**TG 25:0_16:0_18:1**

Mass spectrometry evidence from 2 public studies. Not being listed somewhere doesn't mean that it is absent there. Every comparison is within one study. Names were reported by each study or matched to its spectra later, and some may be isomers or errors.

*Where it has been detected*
• skeletal muscle (Danio rerio) | 1 study
• superior frontal grey matter (Homo sapiens) | 1 study
• superior frontal white matter (Homo sapiens) | 1 study
• superior parietal grey matter (Homo sapiens) | 1 study
• superior parietal white matter (Homo sapiens) | 1 study